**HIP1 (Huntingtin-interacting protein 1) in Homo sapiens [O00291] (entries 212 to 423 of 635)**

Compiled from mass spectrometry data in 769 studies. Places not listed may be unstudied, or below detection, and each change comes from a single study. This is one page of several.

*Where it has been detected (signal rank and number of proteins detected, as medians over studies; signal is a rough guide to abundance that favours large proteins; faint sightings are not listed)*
- H1299 cells [rank 2500 of 7300 (3 studies, 1900 to 3900)]
- D283 Med cells [rank 2900 of 9600 (1 study)]
- LX-2 cells [rank 2600 of 7300 (2 studies, 2500 to 2600)]
- cervical squamous cell carcinoma cells [rank 2400 of 6300 (1 study)]
- liver endothelial cells [rank 2700 of 8400 (1 study)]
- high-grade glioma [rank 2000 of 4600 (1 study)]
- skeletal muscle myotubes [rank 1700 of 3300 (1 study)]
- granulosa cells [rank 2000 of 4600 (3 studies, 1700 to 2500)]
- BT-474 cells [rank 2300 of 5800 (4 studies, 1600 to 4000)]
- HBLAK cells [rank 1500 of 2400 (1 study)]
- MOLM-13 cells [rank 2600 of 7600 (2 studies, 1100 to 4200)]
- HD-MB03 cells [rank 2000 of 4300 (2 studies)]
- brainstem organoids [rank 1700 of 3000 (1 study)]
- SK-MEL-28 cells [rank 3200 of 11000 (1 study)]
- 22Rv1 cells [rank 2200 of 5200 (7 studies, 1500 to 2700)]
- bone marrow stromal stem cells [rank 1900 of 3700 (1 study)]
- HFE145 cells [rank 1500 of 2400 (1 study)]
- epithelial cells [rank 1600 of 2900 (1 study)]
- SW620 cells [rank 2600 of 6800 (3 studies, 1400 to 3400)]
- astrocytes (Homo sapiens with Human immunodeficiency virus 1 with Severe acute respiratory syndrome coronavirus 2) [rank 2300 of 5600 (1 study)]
- cerebellum [rank 2000 of 3900 (1 study)]
- muscle-tendon tissue [rank 1700 of 3000 (1 study)]
- giant cell tumor of bone cells [rank 2700 of 7000 (1 study)]
- astrocytes (Homo sapiens with Severe acute respiratory syndrome coronavirus 2) [rank 2400 of 5600 (1 study)]
- iPSC-derived retinal pigment epithelium [rank 2800 of 7600 (1 study)]
- lung tumor [rank 2200 of 4700 (5 studies, 1900 to 2900)]
- DAOY cells [rank 2400 of 5900 (2 studies, 2300 to 2600)]
- metastatic pancreatic ductal adenocarcinoma tumor [rank 2700 of 7000 (1 study)]
- occipital artery [rank 2100 of 4200 (1 study)]
- valve interstitial cells [rank 2800 of 7600 (1 study)]
- kidney endothelial cells [rank 3000 of 8500 (1 study)]
- astrocytes [rank 2400 of 5600 (1 study)]
- Huh7 cells (Homo sapiens with SARS coronavirus) [rank 2600 of 6500 (1 study)]
- GAMG cells [rank 2700 of 7000 (2 studies, 2100 to 3300)]
- NB4 cells [rank 2300 of 4900 (2 studies, 1900 to 2600)]
- dental pulp stem cells [rank 2100 of 4400 (1 study)]
- monocyte-derived mature dendritic cells (Homo sapiens with Human alphaherpesvirus 2) [rank 2000 of 3900 (1 study)]
- endothelial colony forming cells [rank 3000 of 8300 (1 study)]
- WI-38 cells [rank 1600 of 2500 (1 study)]
- brainstem [rank 2100 of 4000 (1 study)]
- frontal lobe [rank 1800 of 2900 (1 study)]
- double-positive cells [rank 2500 of 5800 (1 study)]
- adrenal gland [rank 2700 of 6900 (2 studies, 2400 to 3000)]
- spleen [rank 1900 of 3200 (1 study)]
- ventricular zone [rank 1700 of 2600 (1 study)]
- peripheral blood AML blasts [rank 2400 of 5500 (1 study)]
- cortical plate [rank 1700 of 2600 (1 study)]
- iPSC-derived astrocytes [rank 2700 of 6800 (4 studies, 1200 to 4000)]
- LUHMES cells [rank 2300 of 4700 (2 studies, 2200 to 2300)]
- AML cells [rank 2600 of 6000 (3 studies, 1200 to 4400)]
- telencephalic organoids [rank 2600 of 5900 (1 study)]
- Ramos cells [rank 2700 of 6600 (3 studies, 860 to 2700)]
- dermal lymphatic endothelial cells [rank 2300 of 4600 (1 study)]
- kidney [rank 2200 of 4200 (4 studies, 1500 to 2600)]
- infrarenal aorta [rank 1600 of 2300 (1 study)]
- WaGa cells (Homo sapiens with Merkel cell polyomavirus) [rank 2200 of 4200 (1 study)]
- medulloblastoma tumor [rank 3100 of 8300 (1 study)]
- WPMY-1 cells [rank 1900 of 3100 (1 study)]
- neurons [rank 2600 of 5800 (1 study)]
- monocyte-derived mature dendritic cells (Homo sapiens with Human alphaherpesvirus 1) [rank 2100 of 3900 (1 study)]
- RH36 cells [rank 2200 of 4300 (1 study)]
- OCI cells [rank 1800 of 2900 (1 study)]
- aortic valve [rank 2100 of 3800 (1 study)]
- heart [rank 1900 of 3200 (2 studies, 1200 to 2600)]
- MIA PaCa-2 cells [rank 2700 of 6100 (8 studies, middle half 1900 to 3100)]
- HCT116 cells [rank 2800 of 6700 (14 studies, middle half 2700 to 3400)]
- prostate tumor orthograft (Homo sapiens with Mus musculus) [rank 1900 of 3000 (1 study)]
- H1975 cells [rank 1900 of 3000 (1 study)]
- low-grade serous ovarian carcinoma cell lines [rank 2500 of 5500 (1 study)]
- bile duct [rank 2300 of 4600 (1 study)]
- A431 cells [rank 3100 of 8000 (2 studies, 2700 to 3500)]
- lung endothelial cells [rank 3200 of 8500 (1 study)]
- thyroid gland [rank 2200 of 4100 (2 studies, 1700 to 2800)]
- T-REx-293 cells [rank 3300 of 8900 (1 study)]
- tumor pericytes [rank 2600 of 5600 (1 study)]
- VL-17A cells [rank 2700 of 6100 (1 study)]
- teratoma [rank 2000 of 3400 (1 study)]
- nasal mucosa [rank 2200 of 4000 (1 study)]
- bone marrow mesenchymal progenitor cells [rank 2100 of 3500 (1 study)]
- trophoblast stem cells [rank 2600 of 5200 (2 studies, 1100 to 4000)]
- medulloblastoma [rank 3100 of 7700 (2 studies, 3000 to 3200)]
- A375 cells [rank 2800 of 6000 (12 studies, middle half 2200 to 3200)]
- PeTa cells [rank 2200 of 3700 (1 study)]
- gingival fibroblasts (Homo sapiens with Human alphaherpesvirus 1) [rank 2600 of 5200 (1 study)]
- ovarian carcinoma [rank 2400 of 4400 (1 study)]
- MKL-1 cells (Homo sapiens with Merkel cell polyomavirus) [rank 2200 of 3900 (1 study)]
- low-density neutrophils [rank 2000 of 3200 (1 study)]
- primary hepatocytes [rank 2600 of 5400 (2 studies, 2200 to 3000)]
- OVSAHO cells [rank 2500 of 5000 (1 study)]
- UPMM3 cells [rank 2000 of 3200 (1 study)]
- craniopharyngioma [rank 2200 of 3600 (1 study)]
- Ewing sarcoma xenograft tumors (Homo sapiens with Mus musculus) [rank 2700 of 5600 (1 study)]
- adipose-derived stem cells [rank 2000 of 3100 (1 study)]
- temporal artery [rank 2300 of 4200 (1 study)]
- lung adenocarcinoma cells [rank 3100 of 7100 (2 studies, 2700 to 3400)]
- OVCAR-3 cells [rank 3400 of 8700 (2 studies, 2500 to 4200)]
- aortic endothelial cells [rank 3400 of 8600 (1 study)]
- SUM159PT cells [rank 2700 of 5600 (5 studies, 1300 to 3200)]
- iPS cells [rank 3100 of 7100 (2 studies, 2000 to 4200)]
- renal proximal tubular epithelial cells [rank 3200 of 7500 (1 study)]
- mitral valve [rank 2000 of 3000 (1 study)]
- cardiac organoids [rank 2700 of 5200 (2 studies, 2300 to 3000)]
- monocyte-derived mature dendritic cells [rank 2300 of 3900 (1 study)]
- mobilized peripheral blood CD34+ cells [rank 3400 of 8300 (1 study)]
- brain endothelial cells [rank 3400 of 8500 (1 study)]
- right atrium [rank 2700 of 5200 (2 studies, 2000 to 3400)]
- renal proximal tubular epithelial cells (Homo sapiens with BK polyomavirus) [rank 3200 of 7500 (1 study)]
- A549-ACE2 cells (Homo sapiens with Severe acute respiratory syndrome-related coronavirus) [rank 2800 of 5700 (1 study)]
- Caki-2 cells [rank 2100 of 3300 (1 study)]
- MDA-MB-231-LM2 cells [rank 2800 of 5600 (1 study)]
- hepatocytes [rank 2700 of 5200 (1 study)]
- patient-derived tumoroids [rank 3000 of 6600 (1 study)]
- monocyte-derived macrophages [rank 2800 of 5700 (5 studies, 2100 to 3900)]
- left ventricle [rank 2900 of 6200 (3 studies, 1700 to 4100)]
- liver [rank 2600 of 5000 (10 studies, middle half 2200 to 3000)]
- HEK293T cells [rank 3000 of 6300 (27 studies, middle half 2600 to 3800)]
- peripheral blood mononuclear cells [rank 3000 of 6300 (3 studies, 2800 to 4100)]
- SNU-C5 cells (Homo sapiens with Escherichia coli) [rank 3600 of 9100 (1 study)]
- HEK293T cells (Homo sapiens with Severe acute respiratory syndrome coronavirus 2) [rank 2700 of 5200 (1 study)]
- SK-N-BE(2) cells [rank 3300 of 7600 (1 study)]
- ES-2 cells [rank 2600 of 4800 (1 study)]
- olfactory mucosa [rank 2200 of 3300 (1 study)]
- melanoma [rank 3300 of 7400 (2 studies, 2200 to 4400)]
- THP-1 cells [rank 3000 of 6100 (7 studies, 2000 to 4100)]
- SW48 cells [rank 2200 of 3400 (1 study)]
- gastric cancer cell lines [rank 3300 of 7500 (1 study)]
- U2OS cells [rank 3100 of 6700 (12 studies, middle half 2900 to 3900)]
- NB1 cells [rank 3500 of 8300 (2 studies, 2000 to 4900)]
- coronary artery smooth muscle cells [rank 2400 of 4000 (1 study)]
- pluripotent stem cells [rank 2900 of 5600 (1 study)]
- VCaP cells [rank 3200 of 7100 (1 study)]
- blood outgrowth endothelial cells [rank 3500 of 8300 (1 study)]
- MDA-MB-468 cells [rank 3000 of 6200 (4 studies, 2200 to 3600)]
- SCC13 cells [rank 2500 of 4400 (1 study)]
- HCT-15 cells [rank 2800 of 5400 (1 study)]
- iPSC-derived dopaminergic neurons [rank 3600 of 8800 (1 study)]
- iPSC-derived midbrain dopaminergic neurons [rank 3200 of 6800 (2 studies, 3000 to 3400)]
- A375R cells [rank 2900 of 5600 (1 study)]
- HMC3 cells [rank 3500 of 8100 (2 studies, 3100 to 3900)]
- cholangiocytes [rank 3400 of 7500 (1 study)]
- Burkitt lymphoma tumor [rank 2700 of 4900 (1 study)]
- LPS141 cells [rank 3500 of 8200 (1 study)]
- A2780 cells [rank 3400 of 7300 (3 studies, 2700 to 3700)]
- CHME3 cells [rank 2400 of 3800 (1 study)]
- KGN cells [rank 2700 of 4600 (2 studies, 2300 to 3000)]
- PEO1 cells [rank 3100 of 6300 (1 study)]
- cardiac endothelial cells [rank 3600 of 8400 (1 study)]
- 293T cells [rank 3400 of 7600 (1 study)]
- carotid atherosclerotic plaque [rank 2600 of 4400 (1 study)]
- SW1990 cells [rank 3300 of 7000 (1 study)]
- pancreas [rank 3100 of 6300 (2 studies, 2000 to 4200)]
- IMR-90 cells [rank 3400 of 7500 (1 study)]
- SNU-C5 cells [rank 3500 of 8000 (1 study)]
- esophagus [rank 3100 of 5900 (2 studies, 2600 to 3500)]
- NCI-H292 cells [rank 3100 of 6000 (1 study)]
- HEK293 cells [rank 3400 of 7100 (27 studies, middle half 2800 to 3800)]
- 293T cells (Homo sapiens with Severe acute respiratory syndrome coronavirus 2) [rank 3500 of 7600 (1 study)]
- interventricular septum [rank 3000 of 5400 (1 study)]
- iPSC-derived podocytes [rank 2300 of 3400 (1 study)]
- brain microvascular endothelial cells [rank 2900 of 5100 (4 studies, 2500 to 3300)]
- umbilical vein endothelial cells [rank 3100 of 5900 (3 studies, 2800 to 3200)]
- PSN1 cells [rank 3800 of 8900 (1 study)]
- SK-MEL-2 cells [rank 3600 of 8000 (1 study)]
- skin [rank 2800 of 4800 (3 studies, 1800 to 3300)]
- left atrium [rank 3000 of 5300 (1 study)]
- HaCaT cells [rank 3700 of 8400 (3 studies, 2700 to 6200)]
- choroid plexus organoids [rank 3200 of 6300 (1 study)]
- substantia nigra [rank 3000 of 5200 (1 study)]
- skin tumor [rank 3300 of 6500 (1 study)]
- prostate cancer organoids [rank 3500 of 7100 (1 study)]
- JeKo-1 cells [rank 3100 of 5500 (1 study)]
- ML-2 cells [rank 3100 of 5800 (1 study)]
- NCI-H2030 cells [rank 3300 of 6500 (2 studies, 3200 to 3400)]
- AC16 cells [rank 3300 of 6500 (2 studies, 2500 to 4200)]
- HUVEC [rank 3600 of 7500 (4 studies, 2500 to 4600)]
- intermediate monocytes [rank 2700 of 4100 (1 study)]
- frontal cortex [rank 2700 of 4100 (1 study)]
- cultured adipocytes [rank 3200 of 6000 (1 study)]
- temporal lobe [rank 2600 of 3800 (1 study)]
- OV231 cells [rank 3500 of 7200 (1 study)]
- cultured breast cell line [rank 3500 of 6900 (1 study)]
- soleus muscle [rank 2500 of 3600 (1 study)]
- bone marrow plasma cells [rank 3200 of 5900 (1 study)]
- Huh7 cells [rank 3600 of 7300 (6 studies, 2800 to 4700)]
- MM.1S cells [rank 3600 of 7100 (2 studies, 1600 to 5500)]
- SK-BR-3 cells [rank 3200 of 5700 (2 studies, 2600 to 3800)]
- HUVEC-CS cells [rank 3300 of 5900 (1 study)]
- KM12 cells [rank 3500 of 6700 (1 study)]
- ChiPS4 cells [rank 2600 of 3900 (1 study)]
- Huh7 cells (Homo sapiens with MERS coronavirus) [rank 3500 of 6900 (1 study)]
- pancreatic islets [rank 3300 of 5800 (2 studies, 2600 to 4000)]
- exocrine pancreas [rank 3500 of 6700 (1 study)]
- JJN-3 cells [rank 4000 of 8400 (1 study)]
- breast [rank 3500 of 6600 (2 studies, 2900 to 4200)]
- Panc 10.05 cells [rank 3200 of 5500 (1 study)]
- K562 cells [rank 3700 of 7300 (11 studies, middle half 2300 to 4400)]
- MFM223 and MDA-MB-231 cells [rank 3700 of 6900 (1 study)]
- vertebra bone marrow [rank 3200 of 5400 (1 study)]
- pancreatic stellate cells [rank 2900 of 4200 (1 study)]
- IGROV1 cells [rank 3200 of 5200 (1 study)]
- colorectal tumor [rank 4000 of 8000 (2 studies, 2800 to 5100)]
- Panc-1 cells [rank 3600 of 6600 (5 studies, 1600 to 4900)]
- OV81.2 cells [rank 3800 of 7200 (1 study)]
- BT40 cells [rank 3100 of 4600 (1 study)]
- trophectoderm-like cells [rank 4200 of 8600 (1 study)]
- bronchoalveolar lavage fluid [rank 3100 of 4600 (1 study)]
- SKM-1 cells [rank 3500 of 6000 (1 study)]
- exocrine pancreas parenchyma [rank 3500 of 5900 (1 study)]
- iPSC-derived macrophages [rank 3900 of 7200 (2 studies, 2600 to 5200)]
- mammary epithelial and breast cancer cell lines [rank 3000 of 4300 (1 study)]
- Huh7 cells (Homo sapiens with Severe acute respiratory syndrome coronavirus 2) [rank 4000 of 7600 (1 study)]
- colon mucosa [rank 3200 of 4900 (1 study)]